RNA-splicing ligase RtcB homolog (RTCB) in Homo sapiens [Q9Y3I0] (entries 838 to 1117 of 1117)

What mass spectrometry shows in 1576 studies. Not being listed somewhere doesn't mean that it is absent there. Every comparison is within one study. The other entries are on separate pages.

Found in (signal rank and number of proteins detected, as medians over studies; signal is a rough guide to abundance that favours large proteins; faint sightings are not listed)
  blood platelets	#1100 of 2600 (4 studies, 670 to 1300)
  LNCaP AI cells	#1700 of 6700 (1 study)
  HFF cells infected with parasites (Toxoplasma gondii with Homo sapiens)	#1300 of 4000 (1 study)
  meninges	#1100 of 2800 (2 studies, 1000 to 1200)
  bone marrow stromal stem cells	#1300 of 3700 (1 study)
  duodenum	#770 of 1300 (2 studies, 690 to 860)
  skeletal muscle	#980 of 2100 (17 studies, middle half 650 to 1300)
  myocardium	#1100 of 2800 (1 study)
  3D intestinal model (Homo sapiens with Entamoeba histolytica)	#750 of 1200 (1 study)
  lung alveoli	#880 of 1700 (1 study)
  outer annulus fibrosus	#840 of 1500 (1 study)
  gastric tumor stroma	#850 of 1500 (1 study)
  pancreatic stroma	#970 of 2000 (1 study)
  sonicate fluid	#1100 of 2700 (1 study)
  Huh7 cells (Homo sapiens with Dengue virus)	#940 of 1800 (1 study)
  gingiva	#840 of 1400 (1 study)
  intestine	#1100 of 2400 (2 studies, 680 to 1500)
  Huh-7 Lunet cells	#1200 of 2700 (1 study)
  SUIT-2.028 cells	#930 of 1700 (1 study)
  occipital artery	#1500 of 4200 (1 study)
  MDA-MB-436 cells	#910 of 1600 (1 study)
  trigeminal ganglion	#1100 of 2300 (1 study)
  mural thrombus	#960 of 1700 (1 study)
  HBLAK cells	#1100 of 2400 (1 study)
  saliva	#800 of 1200 (1 study)
  parietal cortex	#1400 of 3700 (1 study)
  SiHa cells	#890 of 1400 (1 study)
  thyroid	#1000 of 1900 (3 studies, 700 to 1300)
  bile	#1100 of 2000 (2 studies, 870 to 1300)
  triple-negative breast cancer cells	#1100 of 2300 (1 study)
  medulla oblongata	#1300 of 2900 (1 study)
  seminal vesicle	#1000 of 1800 (1 study)
  temporal cortex	#1700 of 4800 (2 studies, 1200 to 2200)
  hepatocyte-like cells	#1400 of 3300 (1 study)
  adipocytes	#1500 of 3700 (2 studies, 840 to 2200)
  gingival crevicular fluid (Homo sapiens with microbial community)	#1200 of 2500 (1 study)
  pancreatic ductal adenocarcinoma cells	#960 of 1400 (1 study)
  intracellular in epithelial cells (Pseudomonas aeruginosa with Homo sapiens)	#1700 of 4200 (1 study)
  uterine fluid	#1300 of 2400 (1 study)
  appendix	#1300 of 2000 (1 study)
  urine	#1400 of 2300 (1 study)
  sputum	#1300 of 1900 (2 studies, 1200 to 1400)
  carotid artery	#1500 of 2200 (1 study)
  thrombus	#1600 of 2300 (1 study)
  low-grade serous ovarian cancer cells	#2100 of 3400 (1 study)
  blood	#2200 of 3400 (1 study)
  mammary xenograft tumor (Homo sapiens with Mus musculus)	#3900 of 8100 (1 study)
  cultured adipocytes	#3400 of 6000 (1 study)
  hippocampal graft (Homo sapiens with Mus musculus)	#4200 of 7600 (1 study)

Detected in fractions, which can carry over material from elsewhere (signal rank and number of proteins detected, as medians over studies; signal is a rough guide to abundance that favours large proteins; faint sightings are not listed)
  HEK293F cells, sucrose cushion pellet	#85 of 2000 (1 study)
  HEK293 cells, exported nanoparticle-condensate complexes	#110 of 2500 (1 study)
  HEK293T cells, polyG inclusions	#55 of 520 (1 study)
  engineered vascular tissue, ECM-enriched extract (guanidine)	#220 of 7800 (1 study)
  retina, extracellular vesicles	#110 of 1300 (1 study)
  iPSC-derived cortical neurons, insoluble fraction	#170 of 3200 (1 study)
  metastatic melanoma tissue, extracellular vesicles	#250 of 6000 (1 study)
  fibroblasts, organelles (Homo sapiens with Murine respirovirus)	#270 of 6700 (1 study)
  MHCC97L cells, extracellular vesicles	#130 of 1500 (1 study)
  IMR-90 cells, insoluble fraction	#300 of 7300 (1 study)
  HAP1 cells, nucleus	#170 of 2400 (1 study)
  MIHA cells, extracellular vesicles	#150 of 1800 (1 study)
  fibroblasts, organelles	#300 of 6700 (1 study)
  fibroblasts, nucleus	#300 of 6600 (1 study)
  MDS-L cells, nucleus	#180 of 2400 (1 study)
  fibroblasts, nucleus (Homo sapiens with Murine respirovirus)	#310 of 6600 (1 study)
  kidney organoids, cellular fraction	#250 of 4100 (1 study)
  MHCCLM3 cells, extracellular vesicles	#160 of 1500 (1 study)
  kidney organoids, extracellular matrix	#240 of 3500 (1 study)
  Jurkat cells, nucleus	#180 of 1900 (1 study)
  HEK293T cells, microsomes	#330 of 6400 (1 study)
  HEK293F cells, nucleus	#300 of 5100 (1 study)
  HL-60 cells, nucleus	#160 of 1300 (1 study)
  rhabdomyosarcoma cells, membranes	#300 of 4500 (1 study)
  HEK293F cells, cytoplasm	#340 of 5700 (1 study)
  naive pluripotent stem cells, chromatin	#340 of 5600 (1 study)
  Expi293F cells, extracellular vesicles	#250 of 2900 (1 study)
  PC-3 cells, membranes	#330 of 4600 (1 study)
  C-33 A cells, cytoplasm	#240 of 2300 (1 study)
  HEK293 cells, soluble fraction	#340 of 4300 (1 study)
  OE21 cells, culture medium	#180 of 1200 (1 study)
  REH cells, nucleus	#190 of 1400 (1 study)
  MIA PaCa-2 cells, membranes	#250 of 2300 (1 study)
  K562 cells, lysosomal insoluble fraction	#320 of 3600 (1 study)
  fibroblasts, virions (human cytomegalovirus with Homo sapiens)	#110 of 400 (1 study)
  BEAS-2B cells, nucleus	#320 of 3600 (1 study)
  BLaER1 cells, chromatin	#380 of 4800 (1 study)
  trophectoderm stem cells, nanovesicles	#250 of 2100 (1 study)
  engineered vascular tissue, soluble extract	#500 of 8100 (1 study)
  K562 cells, NP-40-soluble fraction	#420 of 5400 (1 study)
  U2OS cells, nucleus	#280 of 2300 (2 studies, 210 to 350)
  HEK293 cells, nucleoplasm	#350 of 3700 (2 studies)
  KBM-7 cells, chromatin	#330 of 3200 (1 study)
  RPE1 cells, chromatin	#400 of 4600 (1 study)
  HEK293 cells, Sarkosyl-soluble fraction	#350 of 3300 (1 study)
  fetal cortex cerebroids, cellular CHAPS-soluble fraction	#320 of 2700 (1 study)
  angular gyrus, sarkosyl-insoluble fraction	#530 of 7500 (1 study)
  Huh7 cells, cytoplasm	#470 of 5700 (1 study)
  Huh7 cells, nucleus	#400 of 4200 (1 study)
  OMM2.5 cells, extracellular vesicles	#250 of 1600 (1 study)
  virions (Zaire ebolavirus with Homo sapiens)	#380 of 3300 (1 study)
  HEK293F cells, cytosol	#350 of 2900 (1 study)
  HEK293T cells, gel filtration complex fractions	#260 of 1500 (1 study)
  MDA-MB-231 cells, culture medium	#360 of 3000 (1 study)
  iPSC-derived astrocytes, extracellular vesicles (Homo sapiens with JC polyomavirus)	#410 of 3600 (1 study)
  HEK293 cells, chromatin	#460 of 4500 (1 study)
  breast adipose tissue, extracellular vesicles	#330 of 2300 (1 study)
  HEK293 cells, nucleus	#240 of 1200 (1 study)
  MDA-MB-231 cells, nucleus	#470 of 4600 (1 study)
  HEK293T cells, extracellular vesicles	#340 of 2300 (4 studies, 210 to 680)
  K562 cells, lysosomes	#430 of 3700 (1 study)
  SiHa cells, cytoplasm	#330 of 2200 (1 study)
  lung fibroblasts, extracellular matrix	#210 of 850 (1 study)
  U2OS cells, SDS-insoluble fraction	#230 of 1000 (1 study)
  IMR-90 cells, soluble fraction	#600 of 7100 (1 study)
  Jurkat cells, extracellular vesicles	#400 of 3100 (2 studies, 200 to 600)
  HBEC34-KT cells, culture medium	#510 of 5000 (1 study)
  cancer-associated myofibroblasts, culture medium	#230 of 1000 (1 study)
  HEK293T cells, FUS droplets	#360 of 2400 (1 study)
  mammary epithelial cells, ribosomes	#220 of 880 (1 study)
  virions (Human betaherpesvirus 5 with Homo sapiens)	#360 of 2300 (2 studies, 320 to 400)
  primary NK cells, extracellular vesicles	#310 of 1700 (1 study)
  NGP cells, plasma membrane	#560 of 5500 (1 study)
  SU-DHL-5 cells, chromatin	#440 of 3400 (1 study)
  glioblastoma cells, mitochondria-associated membranes	#660 of 7500 (1 study)
  fibroblasts, mitochondria	#380 of 2300 (1 study)
  fetal cortex cerebroids, soluble ECM fraction	#410 of 2800 (1 study)
  HEK293F cells, microsomes	#480 of 3500 (1 study)
  lung cancer cell lines, culture medium	#520 of 4100 (1 study)
  iPSC-derived astrocytes, extracellular vesicles	#500 of 3600 (1 study)
  myoblasts, membranes	#450 of 3000 (1 study)
  HEK293 cells, cytosol	#390 of 2200 (2 studies, 240 to 530)
  HUVEC, culture medium	#460 of 3100 (1 study)
  seminal plasma, extracellular vesicles	#400 of 2200 (1 study)
  brain microvessels, microvessels	#340 of 1600 (1 study)
  AGS cells, extracellular vesicles	#320 of 1400 (1 study)
  iPSC-derived cardiac fibroblast matrix, decellularized extracellular matrix	#650 of 5700 (1 study)
  AGS cells, extracellular vesicles (Homo sapiens with Helicobacter pylori)	#340 of 1600 (1 study)
  DiFi cells, extracellular nanoparticles	#310 of 1300 (1 study)
  pancreatic cancer cell lines, culture medium	#580 of 4100 (1 study)
  cerebral cortex, synaptoneurosomes	#670 of 5400 (1 study)
  SK-OV-3 cells, extracellular vesicles	#310 of 1200 (1 study)
  HIPEC cells, extracellular vesicles (Homo sapiens with Human betaherpesvirus 5)	#440 of 2300 (1 study)
  AC16 cells, extracellular vesicles	#410 of 2000 (1 study)
  SW480 cells, extracellular vesicles	#410 of 2000 (1 study)
  brain microvascular endothelial cells, extracellular vesicles	#440 of 2200 (2 studies, 430 to 440)
  MEG-01 cells, secretome	#450 of 2300 (1 study)
  U2OS cells, chromatin	#570 of 3600 (2 studies, 350 to 780)
  A549 cells, nucleus	#370 of 1500 (1 study)
  SK-BR-3 cells, membranes	#470 of 2500 (1 study)
  angular gyrus, Sarkosyl-soluble fraction	#610 of 4000 (1 study)
  cancer-associated fibroblasts, culture medium	#620 of 4100 (1 study)
  colorectal cancer cell lines, culture medium	#630 of 4100 (1 study)
  16HBE14o- cells, microvesicles	#610 of 3800 (1 study)
  brain microvascular endothelial cells, extracellular vesicles (Homo sapiens with Escherichia coli)	#350 of 1200 (1 study)
  HCT116 cells, cytoplasm	#550 of 3000 (2 studies, 530 to 570)
  liver, microsomes	#640 of 3800 (1 study)
  retina, lysis buffer extract	#680 of 4400 (1 study)
  foreskin fibroblasts, cytoplasm	#790 of 5900 (1 study)
  vascular smooth muscle cells, extracellular vesicles	#650 of 3900 (1 study)
  T128 cells, cell surface	#560 of 2800 (1 study)
  keratinocytes, integrin adhesion complexes	#410 of 1500 (1 study)
  HCT116 cells, nucleus	#610 of 3100 (4 studies, 250 to 1100)
  spinal cord, synaptoneurosomes	#830 of 5500 (1 study)
  cerebral cortex, microvessels	#880 of 6100 (1 study)
  MCF-7 cells, extracellular vesicles	#560 of 2400 (2 studies, 370 to 740)
  PNT2 cells, membranes	#630 of 3000 (1 study)
  HIPEC cells, extracellular vesicles	#550 of 2200 (1 study)
  trophectoderm stem cells, extracellular vesicles	#570 of 2300 (1 study)
  iPSC-derived motor neurons, synaptosomes	#690 of 3300 (1 study)
  RS4;11 cells, cell surface	#600 of 2400 (1 study)
  RPMI 8226 cells, cell surface	#520 of 1700 (1 study)
  HD-MB03 cells, nucleus	#580 of 2200 (1 study)
  MDA-MB-231 cells, extracellular vesicles	#560 of 2000 (2 studies, 540 to 570)
  LAPC-4 cells, extracellular vesicles	#940 of 5600 (1 study)
  HEK293 cells, polysome fractions 9-10	#670 of 2900 (1 study)
  fibroblasts, cytosol	#990 of 6100 (1 study)
  HCT116 cells, membranes	#700 of 3100 (2 studies, 620 to 790)
  HEK293 cells, polysome fractions 11-20	#620 of 2300 (1 study)
  COLO 205 cells, extracellular vesicles	#590 of 2100 (1 study)
  MDA-MB-231 cells, cytosol	#840 of 4200 (1 study)
  NCCIT cells, membranes	#760 of 3400 (1 study)
  NB-EBC1 cells, plasma membrane	#940 of 5000 (1 study)
  LNCaP cells, extracellular vesicles	#820 of 3800 (1 study)
  HT-29 cells, extracellular vesicles	#670 of 2300 (1 study)
  KE-37 cells, centrosomes	#770 of 3000 (1 study)
  L363 cells, cell surface	#780 of 3000 (1 study)
  retina, RIPA buffer extract	#970 of 4600 (1 study)
  EBV B lymphoblastoid cells, cell surface	#760 of 2700 (1 study)
  HEK293 cells, culture medium	#740 of 2500 (1 study)
  SH-SY5Y cells, plasma membrane	#1000 of 4600 (1 study)
  fibroblasts, cytosol (Homo sapiens with Murine respirovirus)	#1200 of 5900 (1 study)
  liver, low-speed pellet	#910 of 3600 (1 study)
  retinal pigment epithelium, mitochondria-enriched fraction	#1000 of 4100 (1 study)
  PC-3 cells, extracellular vesicles	#930 of 3600 (1 study)
  NBL-S cells, plasma membrane	#1100 of 4800 (1 study)
  U2OS cells, mitochondria-enriched membranes	#970 of 3900 (1 study)
  MOLM-14 cells, extracellular vesicles	#840 of 2800 (1 study)
  U2OS cells, mitochondrial membranes	#950 of 3600 (1 study)
  16HBE14o- cells, microvesicles (Homo sapiens with Mycobacteroides abscessus)	#1100 of 4500 (1 study)
  MDA-MB-231 cells, membranes	#1100 of 4300 (1 study)
  iPSC-derived astrocytes, culture medium	#910 of 3100 (1 study)
  BEAS-2B cells, cytoplasm	#1000 of 3800 (1 study)
  A549 cells, early endosomes (Homo sapiens with Influenza A virus)	#1400 of 7400 (1 study)
  brain white matter, myelin	#1100 of 4600 (1 study)
  white matter, extracellular vesicles	#1000 of 3500 (1 study)
  hippocampus, lysis buffer extract	#1200 of 4300 (1 study)
  neuroblastoma xenograft, plasma membrane	#1200 of 4300 (1 study)
  HEK293 cells, mitochondria	#1400 of 5600 (4 studies, 600 to 1800)
  NLF cells, plasma membrane	#1300 of 4300 (1 study)
  SK-N-BE(2)-C cells, plasma membrane	#1400 of 4900 (1 study)
  LS1034 cells, culture medium	#1500 of 5700 (1 study)
  A549 cells, late endosomes (Homo sapiens with Influenza A virus)	#1900 of 7200 (1 study)

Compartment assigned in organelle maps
  nucleus	NCI-H1568 cells, NCI-H1975 cells, NCI-H2009 cells, MRC-5 cells, U2OS cells, THP-1 cells
  nucleosol	HCC827 cells, MCF7 cells, NCI-H322 cells

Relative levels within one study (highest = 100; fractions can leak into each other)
  KG-1 cells 100, ME-1 cells 94, HEL92.1.7 cells 85, SET-2 cells 83, down to Mono-Mac-6 cells 45
  G-361 cells 100, RPMI-7951 cells 98, SK-MEL-3 cells 80, A375 cells 80, down to SH-4 cells 38
  SK-BR-3 cells membranes 100, PNT2 cells membranes 80, Caco-2 cells membranes 28
  fractions of trophectoderm stem cells: nanovesicles 100, whole 78, extracellular vesicles 42
  U2OS cells 100, RPE1 cells 57, HEK293T cells 52, HCT116 cells 30
  HPAC cells 100, SW1990 cells 77, AsPC-1 cells 76, MIA PaCa-2 cells 66, down to Panc 10.05 cells 49
  fractions of HEK293T cells: whole 100, microsomes 89, REEP5-positive ER membrane vesicles 40
  fractions of HEK293T cells: whole 100, microsomes 87, SEC61b-positive ER membrane vesicles 48
  fractions of MDA-MB-231 cells: small extracellular vesicles 100, blebbisomes 31, large extracellular vesicles 25, motile vesicles 21

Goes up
  actinomycin D + nutlin-3a vs untreated, in human A549 lung carcinoma cells (lysate): 2.2-fold (n=3)
  GTPBP8 knockout vs wild type, in mitochondria isolated from human HEK293 cells: 1.9-fold (n=3)
  HNF4A DNA-binding domain deletion vs wild type, at day 16, in immature hepatocytes (day 16 of differentiation) derived from human embryonic stem cells: 1.7-fold (n=4)
  JC polyomavirus infection (day 14) vs mock infection, in small extracellular vesicles from the supernatant of human iPSC-derived astrocytes: 1.6-fold (n=4)
  JC polyomavirus infection (day 21) vs mock infection, in small extracellular vesicles from the supernatant of human iPSC-derived astrocytes: 1.7-fold (n=4)
  JC polyomavirus infection (day 28) vs mock infection, in small extracellular vesicles from the supernatant of human iPSC-derived astrocytes: 1.7-fold (n=4)
  differentiation day 4 (96 h) vs proliferating myoblasts (day -1), in immortalized human KM155C25 skeletal muscle satellite cells: 1.3-fold (n=3)
  severe alcohol-related hepatitis vs healthy liver, in RIPA-soluble protein fraction of human liver tissue: 1.7-fold (n=11)
  severe alcohol-related hepatitis vs alcohol-related cirrhosis, in RIPA-insoluble protein fraction of human liver tissue: 2.1-fold (n=11)
  LNCaP prostate cancer cells vs benign RWPE-1 cells, both in MEM, in human LNCaP prostate cancer cells vs human RWPE-1 benign prostate epithelial cells: 1.5-fold (n=3)
  TA shRNA knockdown vs wild type (10 days), in human MKL-1 Merkel cell carcinoma cells: 1.6-fold (n=3)
  day 21 neural stem cells vs day 0 iPSCs, in 3D neural stem cell spheroids derived from human SBAD2 iPSCs by neural induction vs human SBAD2 induced pluripotent stem cells: 1.6-fold (n=5)
  5 uM brequinar (7 days) vs DMSO, in human PaTu-8902 pancreatic cancer cells: 1.7-fold (n=3)
  Sertoli cell only syndrome vs obstructive azoospermia with normal spermatogenesis, in formalin-fixed paraffin-embedded testis biopsies from men with azoospermia: 1.7-fold (n=9)
  40 nM bis-HTE-dd-cGAMP for 18 h vs untreated, in human THP-1 monocytic cells: 1.7-fold (n=4)
  TNF plus Smac mimetic plus IDN-6556 (7 h) vs untreated, in culture supernatant of human U937 cells: 1.5-fold (n=4)

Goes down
  RTCB knockout vs non-targeting control, both pre-treated with interferon alpha, in human A549 lung adenocarcinoma cells pre-treated with interferon alpha: 25-fold (n=4)
  EBV infection (14 days) vs uninfected, in primary B cells isolated from human peripheral blood and cultured: 1.3-fold (n=3)
  EBV infection (28 days) vs uninfected, in primary B cells isolated from human peripheral blood and cultured: 1.3-fold (n=3)
  cortical organoids (BrainPhys medium) vs undifferentiated iPSCs, in 10-week cortical organoids differentiated from human induced pluripotent stem cells vs human induced pluripotent stem cells (UCLiOO017-A-1 line): 1.6-fold (n=3)
  3D bioreactor vs 2D plate culture, exomeres, in conditioned medium of human DiFi colorectal cancer cells: quantified only in Exomere 2D (n=3)
  3D bioreactor vs 2D plate culture, supermeres, in conditioned medium of human DiFi colorectal cancer cells: quantified only in Supermere 2D (n=3)
  neoplastic parenchyma vs histologically healthy acinar parenchyma, in microdissected parenchymal regions of pancreas from pancreatic ductal adenocarcinoma patients: 1.7-fold (n=9)
  poliovirus (3 h) vs mock, in polysomes isolated from human Huh7 cells: 4.1-fold (n=3)
  day 11 of differentiation vs day 0 iPSCs, in human Ff-I01 iPSCs differentiated into hepatocyte-like cells in 2D culture: 1.3-fold (n=3)
  day 13 of differentiation vs day 0 iPSCs, in human Ff-I01 iPSCs differentiated into hepatocyte-like cells in 2D culture: 1.5-fold (n=3)
  day 17 of differentiation vs day 0 iPSCs, in human Ff-I01 iPSCs differentiated into hepatocyte-like cells in 2D culture: 1.8-fold (n=2)
  day 21 of differentiation vs day 0 iPSCs, in human Ff-I01 iPSCs differentiated into hepatocyte-like cells in 2D culture: 1.3-fold (n=3)
  chronic BRAF-inhibitor resistant vs parental, both DMSO-treated, in human K029A melanoma cells: 1.4-fold (n=3)
  MDA-MB-231 triple-negative breast cancer cells vs non-tumorigenic MCF-10A cells, in human MDA-MB-231 breast cancer cells vs human MCF-10A breast epithelial cells: 1.5-fold (n=9)
  squamous cell carcinoma vs basal cell carcinoma, in tumour interstitial fluid from human skin tumour biopsies: 2.7-fold (n=7)
  U266 EVs vs MM.1s EVs, in extracellular vesicles from human U266 multiple myeloma cells vs extracellular vesicles from human MM.1s multiple myeloma cells: 3.9-fold (n=3)

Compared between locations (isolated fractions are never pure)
  nucleus vs cytoplasm in mock-infected cells, in Homo sapiens cultured cells: 1.9-fold higher (n=4)
  supermeres vs extracellular vesicle pellet, 2D culture, in conditioned medium of human DiFi colorectal cancer cells: 3.2-fold lower (n=3)
  exomeres vs extracellular vesicle pellet, 3D culture, in conditioned medium of human DiFi colorectal cancer cells: quantified only in EV pellet 3D (n=3)
  supermeres vs extracellular vesicle pellet, 3D culture, in conditioned medium of human DiFi colorectal cancer cells: quantified only in EV pellet 3D (n=3)
  epithelium overlying fibroblastic foci vs IPF alveoli, in laser-capture microdissected formalin-fixed lung tissue from humans: 2-fold higher (n=11)
  fibroblastic foci vs IPF alveoli, in laser-capture microdissected formalin-fixed lung tissue from humans: 2-fold higher (n=12)
  nuclear vs cytoplasmic fraction, mock-infected, in Homo sapiens foreskin fibroblasts: 2.3-fold lower (n=3)
  HCT116 vs HCT15 cells, both with BSA vehicle, in Homo sapiens: 1.6-fold lower (n=6)
  HT-29 cells vs iPSCs, in Homo sapiens: 1.3-fold lower (n=3)
  Huh-7 Lunet hepatoma cells vs HEK293 cells, in Homo sapiens: 1.9-fold lower (n=4)
  neurites vs somata, wild-type ZNF804A, in Homo sapiens iPSC-derived cortical neurons: 1.5-fold lower (n=5)
  blood vessels vs alveoli, in laser-microdissected formalin-fixed paraffin-embedded lung sections from people with idiopathic pulmonary fibrosis: 3.8-fold higher (n=3)
  MoVes vs small EVs, in extracellular vesicles from human MDA-MB-231 breast cancer cells: 4.5-fold lower (n=3)
  monocytes vs CD8+ T cells, in Homo sapiens: 1.8-fold lower (n=4)
  nucleus vs whole cell input, in human neural stem cells: 1.8-fold higher (n=4)
  nucleus vs cytosol, in human neural stem cells: 2-fold higher (n=4)
  RKO cells vs iPSCs, in Homo sapiens: 1.4-fold lower (n=3)
  SCC-25 cells vs HSC-6 cells, in Homo sapiens: 2-fold higher (n=3)
  tumor cell compartment vs stroma compartment, primary tumor, in Homo sapiens: 7.8-fold higher (n=12)
  small extracellular vesicles vs cell lysate, in human SW480 colorectal cancer cells: 2.4-fold lower (n=3)
  large extracellular vesicles vs cell lysate, in human SW480 colorectal cancer cells: 2.1-fold lower (n=3)
  large extracellular vesicles vs cell lysate, in human SW620 colorectal cancer cells: 2.8-fold lower (n=3)
  small membrane-bound remnants vs cell lysate, in human SW620 colorectal cancer cells: 1.6-fold lower (n=3)
  extracellular vesicles vs whole cell lysate, in Homo sapiens trophectoderm stem cells: 1.7-fold lower (n=6)

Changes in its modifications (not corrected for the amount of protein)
  S300 phosphorylation (Q9Y3I0): 30 min anti-IgM stimulation vs unstimulated, both with DMSO solvent, in human BL-2 Burkitt lymphoma cells: 1.4-fold lower (n=2)